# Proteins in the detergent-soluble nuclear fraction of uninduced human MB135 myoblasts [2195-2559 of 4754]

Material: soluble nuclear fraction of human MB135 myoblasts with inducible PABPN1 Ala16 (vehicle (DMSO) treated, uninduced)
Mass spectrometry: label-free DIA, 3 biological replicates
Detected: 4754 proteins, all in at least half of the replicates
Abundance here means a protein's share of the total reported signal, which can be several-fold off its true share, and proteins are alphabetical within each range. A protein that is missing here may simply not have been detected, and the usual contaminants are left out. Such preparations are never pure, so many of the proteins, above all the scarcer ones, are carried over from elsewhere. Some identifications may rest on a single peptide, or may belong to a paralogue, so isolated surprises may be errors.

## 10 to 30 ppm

| gene name | description |
| --- | --- |
| ABHD12 | Lysophosphatidylserine lipase ABHD12 |
| ABHD14B | Putative protein-lysine deacylase ABHD14B |
| ABLIM2 | Actin-binding LIM protein 2 |
| ACAD9 | Complex I assembly factor ACAD9, mitochondrial |
| ACBD5 | Acyl-CoA-binding domain-containing protein 5 |
| ACOT1 | Acyl-coenzyme A thioesterase 1 |
| ACSL3 | Fatty acid CoA ligase Acsl3 |
| AFDN | Afadin |
| AFG2A | ATPase family gene 2 protein homolog A |
| AGFG1 | Arf-GAP domain and FG repeat-containing protein 1 |
| AGK | Acylglycerol kinase, mitochondrial |
| AHCYL1/AHCYL2 | S-adenosylhomocysteine hydrolase-like protein 1 |
| AHNAK2 | Protein AHNAK2 |
| AK5 | Adenylate kinase isoenzyme 5 |
| AKAP8L | A-kinase anchor protein 8-like |
| ALDH3A2 | Aldehyde dehydrogenase family 3 member A2 |
| ALDOC | Fructose-bisphosphate aldolase C |
| AP1M1 | AP-1 complex subunit mu-1 |
| AP3M1 | AP-3 complex subunit mu-1 |
| ARFGEF2/ARFGEF1 | Brefeldin A-inhibited guanine nucleotide-exchange protein 2 |
| ARHGAP18 | Rho GTPase-activating protein 18 |
| ARL3 | ADP-ribosylation factor-like protein 3 |
| ARMC10 | Armadillo repeat-containing protein 10 |
| ARMCX2 | Armadillo repeat-containing X-linked protein 2 |
| ARPC5L | Actin-related protein 2/3 complex subunit 5-like protein |
| ASF1A | Histone chaperone ASF1A |
| ATOX1 | Copper transport protein ATOX1 |
| ATP13A1 | Endoplasmic reticulum transmembrane helix translocase |
| ATP1B1 | Sodium/potassium-transporting ATPase subunit beta-1 |
| ATP6AP1 | V-type proton ATPase subunit S1 |
| ATRX | Transcriptional regulator ATRX |
| AUP1 | Lipid droplet-regulating VLDL assembly factor AUP1 |
| BAG6 | Large proline-rich protein BAG6 |
| BAZ1A | Bromodomain adjacent to zinc finger domain protein 1A |
| BAZ1B | Tyrosine-protein kinase BAZ1B |
| BDH2 | Dehydrogenase/reductase SDR family member 6 |
| BLMH | Bleomycin hydrolase |
| BMP1 | Bone morphogenetic protein 1 |
| C11orf98 | Uncharacterized protein C11orf98 |
| C1orf174 | UPF0688 protein C1orf174 |
| C3 | Complement C3 |
| CARHSP1 | Calcium-regulated heat-stable protein 1 |
| CARS1 | Cysteine--tRNA ligase, cytoplasmic |
| CAST | Calpastatin |
| CCDC47 | PAT complex subunit CCDC47 |
| CCNK | Cyclin-K |
| CCNT1/CCNT2 | Cyclin-T1 |
| CD81 | CD81 antigen |
| CDCA8 | Borealin |
| CDKN2AIP | CDKN2A-interacting protein |
| CDV3 | Protein CDV3 homolog |
| CENPC | Centromere protein C |
| CHAF1A | Chromatin assembly factor 1 subunit A |
| CHMP3 | Charged multivesicular body protein 3 |
| CIP2A | Protein CIP2A |
| CIZ1 | Cip1-interacting zinc finger protein |
| CLINT1 | Clathrin interactor 1 |
| CMSS1 | Protein CMSS1 |
| CNDP2 | Cytosolic non-specific dipeptidase |
| COL11A1 | Collagen alpha-1(XI) chain |
| COL4A2 | Collagen alpha-2(IV) chain |
| COPG1 | Coatomer subunit gamma-1 |
| COPZ1 | Coatomer subunit zeta-1 |
| COTL1 | Coactosin-like protein |
| CPOX | Oxygen-dependent coproporphyrinogen-III oxidase, mitochondrial |
| CSNK1E | Casein kinase I isoform epsilon |
| CTCF | Transcriptional repressor CTCF |
| CUL4A | Cullin-4A |
| CUL4B | Cullin-4B |
| CUL5 | Cullin-5 |
| CUSTOS | Protein CUSTOS |
| CYRIB | CYFIP-related Rac1 interactor B |
| DAG1 | Dystroglycan 1 |
| DCAF1 | DDB1- and CUL4-associated factor 1 |
| DCAF13 | DDB1- and CUL4-associated factor 13 |
| DCUN1D3 | DCN1-like protein 3 |
| DDAH2 | Putative hydrolase DDAH2 |
| DDT | D-dopachrome decarboxylase |
| DDX31 | ATP-dependent DNA helicase DDX31 |
| DDX41 | Probable ATP-dependent RNA helicase DDX41 |
| DDX49 | Probable ATP-dependent RNA helicase DDX49 |
| DDX51 | ATP-dependent RNA helicase DDX51 |
| DHX16 | Pre-mRNA-splicing factor ATP-dependent RNA helicase DHX16 |
| DHX29 | ATP-dependent RNA helicase DHX29 |
| DHX30 | ATP-dependent RNA helicase DHX30 |
| DHX36 | ATP-dependent DNA/RNA helicase DHX36 |
| DIS3 | Exosome complex exonuclease RRP44 |
| DLAT | Dihydrolipoyllysine-residue acetyltransferase component of pyruvate dehydrogenase complex, mitochondrial |
| DNAJA1 | DnaJ homolog subfamily A member 1 |
| DNAJC3 | DnaJ homolog subfamily C member 3 |
| DNAJC9 | DnaJ homolog subfamily C member 9 |
| DPP4 | Dipeptidyl peptidase 4 |
| DPP9 | Dipeptidyl peptidase 9 |
| DTD1 | D-aminoacyl-tRNA deacylase 1 |
| DTYMK | Thymidylate kinase |
| ECHDC1 | Ethylmalonyl-CoA decarboxylase |
| EDC4 | Enhancer of mRNA-decapping protein 4 |
| EFR3A | Protein EFR3 homolog A |
| EHHADH | Peroxisomal bifunctional enzyme |
| EHMT2 | Histone-lysine N-methyltransferase EHMT2 |
| ENDOD1 | Endonuclease domain-containing 1 protein |
| EPM2AIP1 | EPM2A-interacting protein 1 |
| FAM120B | Constitutive coactivator of peroxisome proliferator-activated receptor gamma |
| FAM3C | Protein FAM3C |
| FAP | Prolyl endopeptidase FAP |
| FARP1 | FERM, ARHGEF and pleckstrin domain-containing protein 1 |
| FBXO38 | F-box only protein 38 |
| FCF1 | rRNA-processing protein FCF1 homolog |
| FDXR | NADPH:adrenodoxin oxidoreductase, mitochondrial |
| FNDC3B | Fibronectin type III domain-containing protein 3B |
| FOSL1 | Fos-related antigen 1 |
| GALNT7 | N-acetylgalactosaminyltransferase 7 |
| GATD3 | Glutamine amidotransferase-like class 1 domain-containing protein 3, mitochondrial |
| GFPT1 | Glutamine--fructose-6-phosphate aminotransferase [isomerizing] 1 |
| GGCX | Vitamin K-dependent gamma-carboxylase |
| GIPC1 | PDZ domain-containing protein GIPC1 |
| GLRX | Glutaredoxin-1 |
| GLRX3 | Glutaredoxin-3 |
| GMPS | GMP synthase [glutamine-hydrolyzing] |
| GOLPH3 | Golgi phosphoprotein 3 |
| GOT1 | Aspartate aminotransferase, cytoplasmic |
| GREM1 | Gremlin-1 |
| GSPT1/GSPT2 | Eukaryotic peptide chain release factor GTP-binding subunit ERF3A |
| GSS | Glutathione synthetase |
| GYG1 | Glycogenin-1 |
| HADH | Hydroxyacyl-coenzyme A dehydrogenase, mitochondrial |
| HEBP1 | Heme-binding protein 1 |
| HEXIM1 | Protein HEXIM1 |
| HGS | Hepatocyte growth factor-regulated tyrosine kinase substrate |
| HIBCH | 3-hydroxyisobutyryl-CoA hydrolase, mitochondrial |
| HMGN4 | High mobility group nucleosome-binding domain-containing protein 4 |
| HOMER3 | Homer protein homolog 3 |
| HPCAL1 | Hippocalcin-like protein 1 |
| HSD17B11 | Estradiol 17-beta-dehydrogenase 11 |
| HSPA4L/HSPA4/HSPH1 | Heat shock 70 kDa protein 4L |
| HSPH1 | Heat shock protein 105 kDa |
| IARS2 | Isoleucine--tRNA ligase, mitochondrial |
| INCENP | Inner centromere protein |
| INO80 | Chromatin-remodeling ATPase INO80 |
| INTS6 | Integrator complex subunit 6 |
| INTS9 | Integrator complex subunit 9 |
| ITGB5 | Integrin beta-5 |
| ITPR1 | Inositol 1,4,5-trisphosphate-gated calcium channel ITPR1 |
| ITPR2/ITPR3/ITPR1 | Inositol 1,4,5-trisphosphate-gated calcium channel ITPR2 |
| ITPRID2 | Protein ITPRID2 |
| JPH2 | Junctophilin-2 |
| KAT7 | Histone acetyltransferase KAT7 |
| KDM3B | Lysine-specific demethylase 3B |
| KDM5A | Lysine-specific demethylase 5A |
| KIAA0408 | Uncharacterized protein KIAA0408 |
| KIDINS220 | Kinase D-interacting substrate of 220 kDa |
| KLC2 | Kinesin light chain 2 |
| KMT2A | Histone-lysine N-methyltransferase 2A |
| L2HGDH | L-2-hydroxyglutarate dehydrogenase, mitochondrial |
| L3MBTL3 | Lethal(3)malignant brain tumor-like protein 3 |
| LETM1 | Mitochondrial proton/calcium exchanger protein |
| LIMD1 | LIM domain-containing protein 1 |
| LLGL1 | Lethal(2) giant larvae protein homolog 1 |
| LRCH1 | Leucine-rich repeat and calponin homology domain-containing protein 1 |
| LRRC57 | Leucine-rich repeat-containing protein 57 |
| LSM14A | Protein LSM14 homolog A |
| LTA4H | Leukotriene A-4 hydrolase |
| MACROD1 | ADP-ribose glycohydrolase MACROD1 |
| MAP4K4 | Mitogen-activated protein kinase kinase kinase kinase 4 |
| MAU2 | MAU2 chromatid cohesion factor homolog |
| MAVS | Mitochondrial antiviral-signaling protein |
| MBD3 | Methyl-CpG-binding domain protein 3 |
| MBIP | MAP3K12-binding inhibitory protein 1 |
| MED1 | Mediator of RNA polymerase II transcription subunit 1 |
| MED12 | Mediator of RNA polymerase II transcription subunit 12 |
| MED15 | Mediator of RNA polymerase II transcription subunit 15 |
| MED20 | Mediator of RNA polymerase II transcription subunit 20 |
| METAP2 | Methionine aminopeptidase 2 |
| METTL3 | N(6)-adenosine-methyltransferase catalytic subunit METTL3 |
| MFGE8 | Lactadherin |
| MGLL | Monoglyceride lipase |
| MICAL1 | [F-actin]-monooxygenase MICAL1 |
| MKRN2 | E3 ubiquitin-protein ligase makorin-2 |
| MNAT1 | CDK-activating kinase assembly factor MAT1 |
| MPDU1 | Mannose-P-dolichol utilization defect 1 protein |
| MPHOSPH10 | U3 small nucleolar ribonucleoprotein protein MPP10 |
| MPI | Mannose-6-phosphate isomerase |
| MRPL12 | Large ribosomal subunit protein bL12m |
| MRPL19 | Large ribosomal subunit protein bL19m |
| MSH2 | DNA mismatch repair protein Msh2 |
| MT-ND1 | NADH-ubiquinone oxidoreductase chain 1 |
| MT-ND5 | NADH-ubiquinone oxidoreductase chain 5 |
| MTAP | S-methyl-5'-thioadenosine phosphorylase |
| MXRA5 | Matrix-remodeling-associated protein 5 |
| MYO18A | Unconventional myosin-XVIIIa |
| MYO5A | Unconventional myosin-Va |
| MYO6 | Unconventional myosin-VI |
| MYOD1 | Myoblast determination protein 1 |
| NAA10 | N-alpha-acetyltransferase 10 |
| NAA15 | N-alpha-acetyltransferase 15, NatA auxiliary subunit |
| NABP2 | SOSS complex subunit B1 |
| NAGK | N-acetyl-D-glucosamine kinase |
| NASP | Nuclear autoantigenic sperm protein |
| NDRG1 | Protein NDRG1 |
| NDUFB11 | NADH dehydrogenase [ubiquinone] 1 beta subcomplex subunit 11, mitochondrial |
| NDUFB7 | NADH dehydrogenase [ubiquinone] 1 beta subcomplex subunit 7 |
| NECAP1 | Adaptin ear-binding coat-associated protein 1 |
| NELFCD | Negative elongation factor C/D |
| NEPRO | Nucleolus and neural progenitor protein |
| NFYB | Nuclear transcription factor Y subunit beta |
| NIT2 | Omega-amidase NIT2 |
| NME2 | Nucleoside diphosphate kinase B |
| NOMO3/NOMO1/NOMO2 | BOS complex subunit NOMO3 |
| NOSIP | Nitric oxide synthase-interacting protein |
| NPLOC4 | Nuclear protein localization protein 4 homolog |
| NR2C2 | Nuclear receptor subfamily 2 group C member 2 |
| NSF | Vesicle-fusing ATPase |
| NSFL1C | NSFL1 cofactor p47 |
| PAPSS1 | Bifunctional 3'-phosphoadenosine 5'-phosphosulfate synthase 1 |
| PARVB/PARVA | Beta-parvin |
| PBDC1 | Protein PBDC1 |
| PCCB | Propionyl-CoA carboxylase beta chain, mitochondrial |
| PDE12 | 2',5'-phosphodiesterase 12 |
| PDLIM1 | PDZ and LIM domain protein 1 |
| PEA15 | Astrocytic phosphoprotein PEA-15 |
| PF4/PF4V1 | Platelet factor 4 |
| PGM2 | Phosphopentomutase |
| PHF10 | PHD finger protein 10 |
| PHF20L1 | PHD finger protein 20-like protein 1 |
| PHGDH | D-3-phosphoglycerate dehydrogenase |
| PIN4 | Peptidyl-prolyl cis-trans isomerase NIMA-interacting 4 |
| PLAT | Tissue-type plasminogen activator |
| PNKD | Probable thioesterase PNKD |
| POM121 | Nuclear envelope pore membrane protein POM 121 |
| POP4 | Ribonuclease P protein subunit p29 |
| PPA1 | Inorganic pyrophosphatase |
| PPIL2 | RING-type E3 ubiquitin-protein ligase PPIL2 |
| PPME1 | Protein phosphatase methylesterase 1 |
| PPP3CA | Protein phosphatase 3 catalytic subunit alpha |
| PRAF2 | PRA1 family protein 2 |
| PRDX2 | Peroxiredoxin-2 |
| PREP | Prolyl endopeptidase |
| PRKRA | Interferon-inducible double-stranded RNA-dependent protein kinase activator A |
| PSMB8 | Proteasome subunit beta type-8 |
| PSMD5 | 26S proteasome non-ATPase regulatory subunit 5 |
| PSME3 | Proteasome activator complex subunit 3 |
| PTDSS1 | Phosphatidylserine synthase 1 |
| PTPN12 | Tyrosine-protein phosphatase non-receptor type 12 |
| QPCTL | Glutaminyl-peptide cyclotransferase-like protein |
| RAB21 | Ras-related protein Rab-21 |
| RAB29/RAB32 | Ras-related protein Rab-7L1 |
| RAB34 | Ras-related protein Rab-34 |
| RABGGTA | Geranylgeranyl transferase type-2 subunit alpha |
| RABL3 | Rab-like protein 3 |
| RANBP9 | Ran-binding protein 9 |
| RBBP6 | E3 ubiquitin-protein ligase RBBP6 |
| RBFOX1 | RNA binding protein fox-1 homolog 1 |
| RBM12 | RNA-binding protein 12 |
| RBM19 | Probable RNA-binding protein 19 |
| RBM33 | RNA-binding protein 33 |
| RCN2 | Reticulocalbin-2 |
| RDH11 | Retinol dehydrogenase 11 |
| RECK | Reversion-inducing cysteine-rich protein with Kazal motifs |
| RFC2 | Replication factor C subunit 2 |
| RFC3 | Replication factor C subunit 3 |
| RFX1 | MHC class II regulatory factor RFX1 |
| RHOA | Transforming protein RhoA |
| RHOT2 | Mitochondrial Rho GTPase 2 |
| RIOX1 | Ribosomal oxygenase 1 |
| RMND5A | E3 ubiquitin-protein transferase RMND5A |
| RNF170 | E3 ubiquitin-protein ligase RNF170 |
| RPA3 | Replication protein A 14 kDa subunit |
| RPL8 | Large ribosomal subunit protein uL2 |
| RPP40 | Ribonuclease P protein subunit p40 |
| RPRD1A | Regulation of nuclear pre-mRNA domain-containing protein 1A |
| RSL24D1 | Probable ribosome biogenesis protein RLP24 |
| SACM1L | Phosphatidylinositol-3-phosphatase SAC1 |
| SAR1B | Small COPII coat GTPase SAR1B |
| SCAMP4 | Secretory carrier-associated membrane protein 4 |
| SEC16A | Protein transport protein Sec16A |
| SEC63 | Translocation protein SEC63 homolog |
| SERPINF1 | Pigment epithelium-derived factor |
| SGTA | Small glutamine-rich tetratricopeptide repeat-containing protein alpha |
| SH3BGRL | Adapter SH3BGRL |
| SLC29A1 | Equilibrative nucleoside transporter 1 |
| SLC4A7 | Sodium bicarbonate cotransporter 3 |
| SLFN5 | Schlafen family member 5 |
| SLIRP | SRA stem-loop-interacting RNA-binding protein, mitochondrial |
| SMARCD1 | SWI/SNF-related matrix-associated actin-dependent regulator of chromatin subfamily D member 1 |
| SNAP23 | Synaptosomal-associated protein 23 |
| SNX1 | Sorting nexin-1 |
| SNX18 | Sorting nexin-18 |
| SNX2/SNX1 | Sorting nexin-2 |
| SP3 | Transcription factor Sp3 |
| SPEN | Msx2-interacting protein |
| SQSTM1 | Sequestosome-1 |
| SRCAP | Helicase SRCAP |
| SRP68 | Signal recognition particle subunit SRP68 |
| SSH1 | Protein phosphatase Slingshot homolog 1 |
| SSU72 | RNA polymerase II subunit A C-terminal domain phosphatase SSU72 |
| STEAP3 | Metalloreductase STEAP3 |
| STING1 | Stimulator of interferon genes protein |
| STK25/STK24 | Serine/threonine-protein kinase 25 |
| STX4 | Syntaxin-4 |
| STX7 | Syntaxin-7 |
| SUGT1 | Protein SGT1 homolog |
| SUMF2 | Inactive C-alpha-formylglycine-generating enzyme 2 |
| SUPT4H1 | Transcription elongation factor SPT4 |
| SUPV3L1 | ATP-dependent RNA helicase SUPV3L1, mitochondrial |
| SUZ12 | Polycomb protein SUZ12 |
| SYF2 | Pre-mRNA-splicing factor SYF2 |
| TADA3 | Transcriptional adapter 3 |
| TAF9/TAF9B | Transcription initiation factor TFIID subunit 9 |
| TARS1 | Threonine--tRNA ligase 1, cytoplasmic |
| TAX1BP3 | Tax1-binding protein 3 |
| TBC1D9B | TBC1 domain family member 9B |
| TCEAL4 | Transcription elongation factor A protein-like 4 |
| TEAD1 | Transcriptional enhancer factor TEF-1 |
| TEAD3 | Transcriptional enhancer factor TEF-5 |
| THYN1 | Thymocyte nuclear protein 1 |
| TIMP1 | Metalloproteinase inhibitor 1 |
| TMED4 | Transmembrane emp24 domain-containing protein 4 |
| TMEM209 | Transmembrane protein 209 |
| TMEM41B | Transmembrane protein 41B |
| TMT1B | Thiol S-methyltransferase TMT1B |
| TNNC1 | Troponin C, slow skeletal and cardiac muscles |
| TOLLIP | Toll-interacting protein |
| TOM1 | Target of Myb1 membrane trafficking protein |
| TP53I3 | Quinone oxidoreductase PIG3 |
| TRIOBP | TRIO and F-actin-binding protein |
| TRIP4 | Activating signal cointegrator 1 |
| TRIP6 | Thyroid receptor-interacting protein 6 |
| TRIR | Telomerase RNA component interacting RNase |
| TRMT112 | Multifunctional methyltransferase subunit TRM112-like protein |
| TSFM | Elongation factor Ts, mitochondrial |
| TSR1 | Pre-rRNA-processing protein TSR1 homolog |
| TTLL12 | Tubulin--tyrosine ligase-like protein 12 |
| TTN | Titin |
| TUBG1/TUBG2 | Tubulin gamma-1 chain |
| UBA2 | SUMO-activating enzyme subunit 2 |
| UBE2E3/UBE2E2 | Ubiquitin-conjugating enzyme E2 E3 |
| UBE3A | Ubiquitin-protein ligase E3A |
| UBP1 | Upstream-binding protein 1 |
| UBR5 | E3 ubiquitin-protein ligase UBR5 |
| UGDH | UDP-glucose 6-dehydrogenase |
| UGGT2/UGGT1 | UDP-glucose:glycoprotein glucosyltransferase 2 |
| USF2 | Upstream stimulatory factor 2 |
| USO1 | General vesicular transport factor p115 |
| USP9X | Ubiquitin carboxyl-terminal hydrolase 9X |
| VAMP3 | Vesicle-associated membrane protein 3 |
| VKORC1L1 | Vitamin K epoxide reductase complex subunit 1-like protein 1 |
| VPS18 | Vacuolar protein sorting-associated protein 18 homolog |
| VPS25 | Vacuolar protein-sorting-associated protein 25 |
| VPS26C | Vacuolar protein sorting-associated protein 26C |
| VPS4A | Vacuolar protein sorting-associated protein 4A |
| WDR46 | WD repeat-containing protein 46 |
| WDR77 | Methylosome protein WDR77 |
| WDR82 | WD repeat-containing protein 82 |
| YEATS4 | YEATS domain-containing protein 4 |
| YIPF5 | Protein YIPF5 |
| YTHDF2 | YTH domain-containing family protein 2 |
| ZBTB45/ZBTB20 | Zinc finger and BTB domain-containing protein 45 |
| ZC3HAV1 | Zinc finger CCCH-type antiviral protein 1 |
| ZFC3H1 | Zinc finger C3H1 domain-containing protein |
| ZFP36L1 | mRNA decay activator protein ZFP36L1 |
| ZHX3/ZHX2 | Zinc fingers and homeoboxes protein 3 |
| ZNF148 | Zinc finger protein 148 |
| ZNF346 | Zinc finger protein 346 |
| ZNF445 | Zinc finger protein 445 |
| ZNF592 | Zinc finger protein 592 |